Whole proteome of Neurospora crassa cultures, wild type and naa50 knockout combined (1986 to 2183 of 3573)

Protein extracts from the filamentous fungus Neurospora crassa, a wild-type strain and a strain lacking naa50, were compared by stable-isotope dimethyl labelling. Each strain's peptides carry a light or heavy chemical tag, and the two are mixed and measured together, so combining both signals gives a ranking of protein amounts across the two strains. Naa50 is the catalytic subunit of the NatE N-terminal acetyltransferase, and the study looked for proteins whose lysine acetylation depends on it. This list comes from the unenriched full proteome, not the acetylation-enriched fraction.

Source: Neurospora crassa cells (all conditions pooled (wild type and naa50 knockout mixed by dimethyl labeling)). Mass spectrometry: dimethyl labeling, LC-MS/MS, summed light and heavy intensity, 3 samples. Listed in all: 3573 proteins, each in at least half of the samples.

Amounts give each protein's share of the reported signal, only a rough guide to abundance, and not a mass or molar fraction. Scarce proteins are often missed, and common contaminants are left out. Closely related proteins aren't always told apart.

| Rank | Symbol | Protein name | Abundance (ppm) | Found in |
| --- | --- | --- | --- | --- |
| 1986 | NCU06132 | Siderophore iron transporter | 26 | 3/3 |
| 1987 | NCU01178 | 6-phosphofructo-2-kinase/fructose-2, 6-bisphosphatase | 26 | 3/3 |
| 1988 | NCU08641 | AAA domain-containing protein | 26 | 3/3 |
| 1989 | NCU05163 | Uncharacterized protein | 26 | 2/3 |
| 1990 | NCU08267 | Activating signal cointegrator 1 complex subunit 3 | 26 | 3/3 |
| 1991 | NCU00676 | F1-ATP synthase assembly protein | 26 | 3/3 |
| 1992 | NCU15835 | Extragenic suppressor of kinetochore protein 1 | 26 | 3/3 |
| 1993 | LSM1 | U6 snRNA-associated Sm-like protein LSm1 | 26 | 3/3 |
| 1994 | hda-3 | Histone deacetylase RPD3 | 26 | 3/3 |
| 1995 | NCU08057 | Short chain dehydrogenase/reductase | 26 | 3/3 |
| 1996 | NCU03217 | MRS7 family protein | 26 | 3/3 |
| 1997 | casA | Metacaspase-1A | 26 | 3/3 |
| 1998 | NCU05645 | U1 snRNP splicing complex subunit | 26 | 3/3 |
| 1999 | qcr8 | Cytochrome b-c1 complex subunit 8 | 26 | 3/3 |
| 2000 | NCU05285 | C2H2 transcription factor RfeC | 26 | 3/3 |
| 2001 | NCU04761 | DUF7918 domain-containing protein | 26 | 3/3 |
| 2002 | NCU01419 | Quinone oxidoreductase | 26 | 3/3 |
| 2003 | NCU08988 | S-adenosyl-L-methionine-dependent methyltransferase | 26 | 3/3 |
| 2004 | NCU01367 | Small nucleolar ribonucleoprotein complex subunit | 26 | 3/3 |
| 2005 | NCU06261 | Uracil phosphoribosyltransferase | 26 | 3/3 |
| 2006 | hH2Az | Histone H2A.Z | 26 | 3/3 |
| 2007 | NCU07552 | Uncharacterized protein | 26 | 3/3 |
| 2008 | NCU10360 | Kelch domain-containing protein | 26 | 3/3 |
| 2009 | NCU00584 | 4HBT domain-containing protein | 26 | 3/3 |
| 2010 | NCU02895 | MutT/nudix family protein | 26 | 3/3 |
| 2011 | NCU08138 | Cytochrome c heme lyase | 26 | 3/3 |
| 2012 | NCU07290 | Nuclear localization protein | 25 | 3/3 |
| 2013 | NCU10467 | Replication factor C subunit 4 | 25 | 3/3 |
| 2014 | NCU08362 | Chromo domain-containing protein | 25 | 3/3 |
| 2015 | NCU09007 | Uncharacterized protein | 25 | 2/3 |
| 2016 | mrpl38 | Large ribosomal subunit protein uL14m | 25 | 3/3 |
| 2017 | NCU06207 | Probable Delta(7)-sterol 5(6)-desaturase | 25 | 3/3 |
| 2018 | NCU05971 | Xaa-Pro dipeptidase | 25 | 3/3 |
| 2019 | NCU03905 | BZIP domain-containing protein | 25 | 3/3 |
| 2020 | NCU00304 | S-adenosyl-L-methionine-dependent methyltransferase | 25 | 3/3 |
| 2021 | nde-3 | NAD(P)H dehydrogenase 3 | 25 | 3/3 |
| 2022 | NCU09532 | L-threo-3-deoxy-hexulosonate aldolase | 25 | 3/3 |
| 2023 | lea-1 | U2 small nuclear ribonucleoprotein A' | 25 | 3/3 |
| 2024 | cse-1 | Neuronal calcium sensor 1 | 25 | 3/3 |
| 2025 | NCU03624 | Mmc1 C-terminal domain-containing protein | 25 | 3/3 |
| 2026 | NCU06912 | Ecp2 effector protein domain-containing protein | 25 | 3/3 |
| 2027 | NCU06530 | Palmitoyl-protein thioesterase | 25 | 3/3 |
| 2028 | rpn-10 | 26S proteasome regulatory subunit S5A | 25 | 3/3 |
| 2029 | NCU07400 | CAP-Gly domain-containing protein | 25 | 3/3 |
| 2030 | NCU08023 | Cytohesin-2 | 25 | 3/3 |
| 2031 | NCU04910 | S-adenosyl-L-methionine-dependent methyltransferase | 25 | 3/3 |
| 2032 | NCU01889 | TYR_PHOSPHATASE_2 domain-containing protein | 25 | 3/3 |
| 2033 | vac8 | Vacuolar protein 8 | 25 | 3/3 |
| 2034 | NCU02978 | Cytoskeleton assembly control protein SLA1p, variant | 25 | 3/3 |
| 2035 | bro-1 | Vacuolar protein-sorting protein bro-1 | 25 | 3/3 |
| 2036 | NCU01784 | Pseudouridylate synthase 3 | 24 | 3/3 |
| 2037 | B14D6.460 | Replication factor C subunit 5 | 24 | 3/3 |
| 2038 | NCU04522 | Uncharacterized protein | 24 | 3/3 |
| 2039 | NCU03808 | Pre-mRNA-splicing factor ATP-dependent RNA helicase PRP16 | 24 | 3/3 |
| 2040 | NCU03880 | Phosphorylcholine transferase | 24 | 3/3 |
| 2041 | NCU01238 | PHD transcription factor | 24 | 3/3 |
| 2042 | hir-1 | Protein hir-1 | 24 | 3/3 |
| 2043 | NCU02002 | Uncharacterized protein | 24 | 3/3 |
| 2044 | NCU02162 | SURF1-like protein | 24 | 3/3 |
| 2045 | NCU08421 | Utp12 domain-containing protein | 24 | 3/3 |
| 2046 | NCU01247 | SCD domain-containing protein | 24 | 3/3 |
| 2047 | stu-1 | Protein stu-1 | 24 | 3/3 |
| 2048 | sah-2 | HLH transcription factor | 24 | 3/3 |
| 2049 | NCU06649 | Nuclear pore complex protein Nup85 | 24 | 3/3 |
| 2050 | rcm-1 | RCM-1 | 24 | 3/3 |
| 2051 | NCU02687 | Activator 1 41 kDa subunit | 24 | 3/3 |
| 2052 | NCU07878 | RRM domain-containing protein | 24 | 3/3 |
| 2053 | NCU05535 | NAD(P)-binding protein | 24 | 3/3 |
| 2054 | NCU10220 | Adenylate kinase isoenzyme 6 homolog | 24 | 3/3 |
| 2055 | pns-1 | Protein PNS1 | 24 | 3/3 |
| 2056 | NCU09513 | GTP-binding protein 1 | 24 | 3/3 |
| 2057 | NCU06704 | Stress-associated endoplasmic reticulum protein | 24 | 3/3 |
| 2058 | NCU04273 | RNA-binding protein | 24 | 3/3 |
| 2059 | NCU08859 | Glc8 protein | 24 | 3/3 |
| 2060 | NCU02565 | Protein arginine methyltransferase NDUFAF7 | 24 | 3/3 |
| 2061 | NCU02743 | Vacuolar protein sorting protein 26 | 24 | 3/3 |
| 2062 | NCU00918 | SPRY domain-containing protein | 24 | 3/3 |
| 2063 | NCU04268 | Uncharacterized protein | 23 | 3/3 |
| 2064 | NCU06446 | Uncharacterized protein | 23 | 3/3 |
| 2065 | NCU04743 | Tubulin-tyrosine ligase | 23 | 3/3 |
| 2066 | NCU02005 | Phosphoadenosine phosphosulfate reductase | 23 | 3/3 |
| 2067 | NCU00537 | Uncharacterized protein | 23 | 3/3 |
| 2068 | NCU07794 | 2Fe-2S iron-sulfur cluster binding domain-containing protein | 23 | 3/3 |
| 2069 | NCU02966 | Pre-mRNA splicing factor prp46 | 23 | 3/3 |
| 2070 | NCU07474 | Ergot alkaloid biosynthetic protein A | 23 | 3/3 |
| 2071 | NCU04840 | Autophagy-related protein 13 | 23 | 3/3 |
| 2072 | NCU07884 | Mitochondrial oxaloacetate transporter | 23 | 3/3 |
| 2073 | NCU07021 | Peptide chain release factor 3 | 23 | 3/3 |
| 2074 | NCU00239 | AMP binding domain-containing protein, variant | 23 | 3/3 |
| 2075 | NCU01436 | Questionable protein | 23 | 3/3 |
| 2076 | NCU08024 | Mannan polymerase II complex ANP1 subunit | 23 | 3/3 |
| 2077 | NCU02963 | C-myc binding protein | 23 | 3/3 |
| 2078 | NCU04921 | DUF1295 domain-containing protein | 23 | 3/3 |
| 2079 | NCU06214 | DUF2423 domain-containing protein | 23 | 3/3 |
| 2080 | vsp-5 | Sorting nexin-4 | 23 | 3/3 |
| 2081 | NCU02139 | Annexin ANXC4 | 23 | 3/3 |
| 2082 | drh-16 | ATP-dependent RNA helicase rok1 | 23 | 3/3 |
| 2083 | arp-5 | Chromatin remodeling complex subunit | 22 | 3/3 |
| 2084 | NCU09249 | Prefoldin subunit 2 | 22 | 3/3 |
| 2085 | NCU07257 | F-box domain-containing protein | 22 | 3/3 |
| 2086 | NCU03588 | FPD1 | 22 | 3/3 |
| 2087 | NCU03803 | Sorbitol utilization protein SOU2 | 22 | 3/3 |
| 2088 | NCU08009 | DNA helicase | 22 | 3/3 |
| 2089 | tcu-1 | Ctr copper transporter | 22 | 3/3 |
| 2090 | vts1 | RNA-binding protein VTS1 | 22 | 3/3 |
| 2091 | NCU03193 | Uncharacterized protein | 22 | 3/3 |
| 2092 | NCU02256 | Exosome complex exonuclease Rrp6 | 22 | 3/3 |
| 2093 | NCU03066 | GTP-binding protein | 22 | 3/3 |
| 2094 | nit-3 | Nitrate reductase [NADPH] | 22 | 3/3 |
| 2095 | NCU00847 | 7alpha-cephem-methoxylase P8 chain related protein | 22 | 3/3 |
| 2096 | NCU06318 | ATP-dependent RNA helicase DHX8 | 22 | 3/3 |
| 2097 | NCU03607 | Threonine dehydratase catabolic | 22 | 3/3 |
| 2098 | stk-12 | Serine threonine protein kinase | 22 | 2/3 |
| 2099 | cao-2 | Carotenoid dioxygenase | 22 | 3/3 |
| 2100 | acd-1 | Acyl-CoA dehydrogenase | 22 | 3/3 |
| 2101 | NCU01080 | Glucanase B | 22 | 3/3 |
| 2102 | NCU05232 | AP complex subunit beta | 22 | 3/3 |
| 2103 | NCU06593 | MAP kinase activator | 22 | 3/3 |
| 2104 | NCU07037 | ANK_REP_REGION domain-containing protein | 22 | 3/3 |
| 2105 | rib-4 | GTP cyclohydrolase-2 | 21 | 3/3 |
| 2106 | NCU03526 | Ubiquitin-activating enzyme E1 3 | 21 | 3/3 |
| 2107 | NCU06748 | DUF1783-domain-containing protein | 21 | 3/3 |
| 2108 | gst-3 | Glutathione S-transferase | 21 | 3/3 |
| 2109 | NCU05802 | ATP-dependent RNA helicase A | 21 | 3/3 |
| 2110 | NCU06435 | VPS9 domain-containing protein | 21 | 3/3 |
| 2111 | NCU06767 | Replication factor C subunit 1 | 21 | 3/3 |
| 2112 | tom7 | TOM7 | 21 | 3/3 |
| 2113 | NCU09243 | t-SNARE coiled-coil homology domain-containing protein | 21 | 3/3 |
| 2114 | NCU07127 | Dienelactone hydrolase | 21 | 3/3 |
| 2115 | NCU04645 | Altered inheritance of mitochondria protein 24, mitochondrial | 21 | 3/3 |
| 2116 | NCU04108 | Isoamyl alcohol oxidase | 21 | 3/3 |
| 2117 | mzm1 | Mitochondrial zinc maintenance protein 1, mitochondrial | 21 | 3/3 |
| 2118 | NCU07064 | L-galactonate dehydratase | 21 | 3/3 |
| 2119 | NCU04472 | DEAD/DEAH box helicase, variant | 21 | 3/3 |
| 2120 | NCU03492 | Ceramide very long chain fatty acid hydroxylase | 21 | 3/3 |
| 2121 | NCU09222 | Uncharacterized protein | 21 | 3/3 |
| 2122 | NCU02705 | F1F0 ATP synthase assembly protein Atp10 | 21 | 3/3 |
| 2123 | NCU04256 | IFRD domain-containing protein | 21 | 3/3 |
| 2124 | NCU08761 | Vacuolar sorting receptor | 21 | 3/3 |
| 2125 | NCU01225 | Ubiquitin conjugating enzyme | 21 | 3/3 |
| 2126 | NCU04348 | Ribosome biogenesis protein | 20 | 3/3 |
| 2127 | NCU05202 | Mitochondrial K+-H+ exchange-related-domain-containing protein | 20 | 3/3 |
| 2128 | NCU11223 | Uncharacterized protein | 20 | 3/3 |
| 2129 | NCU02561 | Uncharacterized protein | 20 | 3/3 |
| 2130 | NCU07473 | Glycosyltransferase family 28 domain-containing protein | 20 | 3/3 |
| 2131 | ppi-5 | Peptidyl-prolyl cis-trans isomerase pin4 | 20 | 3/3 |
| 2132 | NCU07363 | Uncharacterized protein | 20 | 3/3 |
| 2133 | NCU01758 | YdiU domain-containing protein | 20 | 3/3 |
| 2134 | NCU01922 | S-adenosyl-L-methionine-dependent methyltransferase | 20 | 3/3 |
| 2135 | NCU06939 | Endosome-associated ubiquitin isopeptidase | 20 | 3/3 |
| 2136 | NCU09432 | SNARE-dependent exocytosis protein | 20 | 3/3 |
| 2137 | NCU06345 | Tyrosyl-DNA phosphodiesterase | 20 | 2/3 |
| 2138 | NCU04293 | COPII-coated vesicle protein | 20 | 3/3 |
| 2139 | NCU00725 | Epsin-3 | 20 | 3/3 |
| 2140 | los1 | Exportin-T | 20 | 3/3 |
| 2141 | NCU06821 | CRO1 protein | 20 | 3/3 |
| 2142 | NCU05908 | Aspzincin_M35 domain-containing protein | 20 | 2/3 |
| 2143 | NCU05194 | DNA helicase | 20 | 3/3 |
| 2144 | NCU07362 | L-lactate ferricytochrome c oxidoreductase | 20 | 3/3 |
| 2145 | NCU06256 | Phosphoglycerate mutase | 20 | 3/3 |
| 2146 | NCU04904 | S-adenosyl-L-methionine-dependent methyltransferase | 20 | 3/3 |
| 2147 | NCU02424 | DnaJ and TPR domain-containing protein | 20 | 3/3 |
| 2148 | stk-23 | Serine/threonine protein kinase | 20 | 3/3 |
| 2149 | NCU02358 | Protein SDS23 | 20 | 3/3 |
| 2150 | dys-1 | Deoxyhypusine synthase | 20 | 3/3 |
| 2151 | NCU03986 | DNA-directed RNA polymerase subunit | 20 | 3/3 |
| 2152 | NCU04281 | WD-repeat protein pop3 | 20 | 3/3 |
| 2153 | acw-5 | Anchored cell wall protein 5 | 20 | 3/3 |
| 2154 | NCU01235 | Splicing factor 3a subunit 3 | 20 | 3/3 |
| 2155 | NCU06940 | Uncharacterized protein | 20 | 3/3 |
| 2156 | NCU09535 | DAO domain-containing protein | 20 | 3/3 |
| 2157 | iws-1 | Transcription factor iws-1 | 20 | 3/3 |
| 2158 | sec16 | COPII coat assembly protein sec16 | 20 | 3/3 |
| 2159 | cia1 | Probable cytosolic iron-sulfur protein assembly protein 1 | 20 | 3/3 |
| 2160 | mrpl49 | Large ribosomal subunit protein bL21m | 20 | 3/3 |
| 2161 | NCU00264 | Bola-like protein | 19 | 3/3 |
| 2162 | NCU04246 | Aminodeoxychorismate lyase | 19 | 3/3 |
| 2163 | NCU09438 | Translation repressor/antiviral protein Ski3 | 19 | 3/3 |
| 2164 | NCU04339 | Ribokinase | 19 | 3/3 |
| 2165 | NCU00242 | V-SNARE | 19 | 3/3 |
| 2166 | NCU11324 | PX domain-containing protein | 19 | 3/3 |
| 2167 | stk-16 | Serine/threonine protein kinase, variant | 19 | 3/3 |
| 2168 | NCU02573 | FAM96B | 19 | 3/3 |
| 2169 | NCU01739 | Cyclin-dependent protein kinase regulator pho80 | 19 | 3/3 |
| 2170 | NCU00127 | Uncharacterized protein | 19 | 3/3 |
| 2171 | NCU16374 | Acylphosphatase | 19 | 3/3 |
| 2172 | NCU03704 | Ubiquitin carboxyl-terminal hydrolase | 19 | 3/3 |
| 2173 | prp-5 | Pre-mRNA-processing ATP-dependent RNA helicase prp-5 | 19 | 3/3 |
| 2174 | NCU04227 | Uncharacterized protein | 19 | 3/3 |
| 2175 | NCU01668 | Pre-rRNA processing protein | 19 | 3/3 |
| 2176 | loc-1 | 60S ribosomal subunit assembly/export protein loc-1 | 19 | 3/3 |
| 2177 | NCU07925 | LRP16 | 19 | 3/3 |
| 2178 | NCU07492 | WD repeat protein | 19 | 3/3 |
| 2179 | NCU06484 | AAA+ ATPase domain-containing protein | 19 | 3/3 |
| 2180 | NCU08695 | Uncharacterized protein | 19 | 3/3 |
| 2181 | COQ3 | Ubiquinone biosynthesis O-methyltransferase, mitochondrial | 19 | 3/3 |
| 2182 | stk-30 | Protein kinase | 18 | 3/3 |
| 2183 | ncw-5 | Non-anchored cell wall protein 5 | 18 | 3/3 |